# PE 34:0

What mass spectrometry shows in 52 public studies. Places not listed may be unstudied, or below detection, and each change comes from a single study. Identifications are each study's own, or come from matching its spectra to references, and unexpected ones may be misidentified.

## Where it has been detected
  blood plasma (Homo sapiens); 8 studies
  liver (Mus musculus); 6 studies
  feces (Homo sapiens); 3 studies
  kidney (Mus musculus); 3 studies
  blood plasma (Mus musculus); 3 studies
  feces (Mus musculus); 2 studies
  sciatic nerve (Mus musculus); 2 studies
  cecal contents (Mus musculus); 2 studies
  blood serum (Mus musculus); 2 studies
  head (Drosophila melanogaster); 1 study
  SKOV3IP1 cells (Homo sapiens); 1 study
  blood serum (Homo sapiens); 1 study
  pancreatic cyst fluid (Homo sapiens); 1 study
  skeletal muscle (Homo sapiens); 1 study
  muscle (Homo sapiens); 1 study
  22Rv1 cells (Homo sapiens); 1 study
  BE(1)N cells (Homo sapiens); 1 study
  BE(2) cells (Homo sapiens); 1 study
  CHLA-122 cells (Homo sapiens); 1 study
  CHLA-136 cells (Homo sapiens); 1 study
  CHLA-15 cells (Homo sapiens); 1 study
  CHLA-20 cells (Homo sapiens); 1 study
  COG-N-144 cells (Homo sapiens); 1 study
  COG-N-145 cells (Homo sapiens); 1 study
  hepatocytes (Homo sapiens); 1 study
  HCT116 cells (Homo sapiens); 1 study
  brain organoids (Homo sapiens); 1 study
  thyroid (Homo sapiens); 1 study
  HCT116 spheroids (Homo sapiens); 1 study
  HT-29 spheroids (Homo sapiens); 1 study
  frontal cortex (Homo sapiens); 1 study
  brown adipose tissue (Mus musculus); 1 study
  eye (Mus musculus); 1 study
  small intestine (Mus musculus); 1 study
  retina (Mus musculus); 1 study
  epididymal adipose tissue (Mus musculus); 1 study
  cerebral cortex (Mus musculus); 1 study
  skeletal muscle (Mus musculus); 1 study
  RAW264.7 cells (Mus musculus); 1 study
  entorhinal cortex (Mus musculus); 1 study
  primary visual cortex (Mus musculus); 1 study
  cortical neurons (Mus musculus); 1 study
  CH12 cells (Mus musculus); 1 study
  brain (Mus musculus); 1 study
  spinal cord (Mus musculus); 1 study
  heart (Mus musculus); 1 study
  lung (Mus musculus); 1 study
  mPDAC1 cells (Mus musculus); 1 study
  pancreatic cancer cells (Mus musculus); 1 study
  embryonic cerebral cortex (Mus musculus); 1 study
  CD4+ T cells (Mus musculus); 1 study
  portal vein plasma (Mus musculus); 1 study
  supraspinatus muscle (Rattus norvegicus); 1 study
  distal colon (Rattus norvegicus); 1 study
  blood plasma (Rattus norvegicus); 1 study
  hippocampus (Rattus norvegicus); 1 study
  cortex (Rattus norvegicus); 1 study
  hypothalamus (Rattus norvegicus); 1 study
  gastrocnemius muscle (Rattus norvegicus); 1 study
  skeletal muscle (vastus lateralis) (Rattus norvegicus); 1 study
  heart (Rattus norvegicus); 1 study
  kidney (Rattus norvegicus); 1 study
  adrenal gland (Rattus norvegicus); 1 study
  colon (Rattus norvegicus); 1 study
  spleen (Rattus norvegicus); 1 study
  ovary (Rattus norvegicus); 1 study
  lung (Rattus norvegicus); 1 study
  small intestine (Rattus norvegicus); 1 study
  liver (Rattus norvegicus); 1 study
  brown adipose tissue (Rattus norvegicus); 1 study
  white adipose tissue (Rattus norvegicus); 1 study
  vena cava (Rattus norvegicus); 1 study
  cultured cells (Trypanosoma brucei brucei); 1 study
  feces (microbial community with Homo sapiens); 1 study

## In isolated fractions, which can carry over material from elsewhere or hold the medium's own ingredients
  corpus luteum, lipid droplets (Bos taurus); 1 study
  frontal cortex, extracellular vesicles (Homo sapiens); 1 study
  RAW264.7 cells, dense microsomes (Mus musculus); 1 study
  RAW264.7 cells, mitochondria (Mus musculus); 1 study
  RAW264.7 cells, nucleus (Mus musculus); 1 study
  RAW264.7 cells, plasma membrane (Mus musculus); 1 study
  skeletal muscle, mitochondria (Mus musculus); 1 study
  gastrocnemius muscle, mitochondria (Rattus norvegicus); 1 study

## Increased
  enteral nutrition diet vs omnivore diet, day 5 [blood plasma of healthy adult volunteers]: 2.2× (n=9)
  high-fat diet (placebo water) vs chow diet [cecal contents of C57BL/6J mice]: 2.6× (n=3)
  spt deletion vs wild type [Bacteroides thetaiotaomicron VPI-5482 cultures grown in minimal medium with lactose]: 3.8× (n=3)
  MMV689028 (0.5 µM, 5 h) vs DMSO [cultured bloodstream-form Trypanosoma brucei brucei strain 427 cells]: 1.9× (n=4)
  MMV689029 (0.5 µM, 5 h) vs DMSO [cultured bloodstream-form Trypanosoma brucei brucei strain 427 cells]: 1.6× (n=4)
  exclusive enteral nutrition diet vs omnivore diet [stool of healthy adult volunteers]: 2.7× (n=10)
  outer layer of 3D spheroid vs 2D monolayer [human HCT 116 colon carcinoma cells]: 2.1× (n=4)
  lipid-depleted vs lipid-replete serum, in RPMI [KrasG12D; Trp53-null mouse pancreatic ductal adenocarcinoma cells (mPDAC1) cultured in RPMI-1640]: 2.6× (n=3)
  arginine supplementation (1.149 mM) vs none, in TIFM with lipid-replete serum [KrasG12D; Trp53-null mouse pancreatic ductal adenocarcinoma cells (mPDAC1) cultured in TIFM supplemented with 1.149 mM arginine vs KrasG12D; Trp53-null mouse pancreatic ductal adenocarcinoma cells (mPDAC1) cultured in TIFM]: 1.6× (n=3)

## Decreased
  high-fat diet with placebo vs chow diet [plasma of 129S1/SvImJ mice from Jackson Laboratory]: 2.4× (n=4)
  high-fat diet with placebo vs chow diet [plasma of 129S6/SvEvTac mice from Taconic Farms]: 1.7× (n=4)
  vegan diet vs omnivore diet, day 5 [blood plasma of healthy adult volunteers]: 2.9× (n=9)
  metronidazole vs placebo, both on high-fat diet [cecal contents of C57BL/6J mice]: 3.5× (n=4)
  vancomycin vs placebo, both on high-fat diet [cecal contents of C57BL/6J mice]: 3.4× (n=4)
  129S1 vs C57BL/6J [cecal contents of male 129S1 mice fed a high-fat diet vs cecal contents of male C57BL/6J mice fed a high-fat diet]: 4× (n=6)
  aged (112 weeks) vs young (8 weeks) [cerebral cortex of male C57BL/6J mice]: 2.9× (n=5)
  Altered Schaedler flora colonization vs germ-free [feces of adult male C57BL/6 mice]: 2.3× (n=6)
  specific pathogen free microbiota vs germ-free [feces of adult male C57BL/6 mice]: 2.6× (n=6)
  cerulenin (IC50, 48 h) vs control [human HCT 116 colorectal cancer spheroids]: 1.6× (n=5)
  glial Ak1 knockdown vs control [heads of adult Drosophila melanogaster]: 1.6× (n=3)
  high fat diet vs control diet, in CHCHD10 S55L heterozygous mice [heart of 75-day-old mice]: 1.7× (n=8)
  TgLC (tamoxifen-induced LIF) vs TgL control, both fasted [liver of TgL and TgLC transgenic mice injected with tamoxifen]: 2× (n=8)
  LPS (5 h) vs vehicle [liver of pregnant mice at gestational day 17]: 1.7× (n=7)
  tung oil-BSA vs fatty acid-free BSA, cells in TIFM [mouse mPDAC1 pancreatic cancer cells cultured in TIFM (tumor interstitial fluid medium)]: 1.7× (n=3)
  30 days after rotator cuff tear vs before tear [left supraspinatus muscle of rats]: 1.7× (n=5)
  60 days after rotator cuff tear vs before tear [left supraspinatus muscle of rats]: 1.7× (n=5)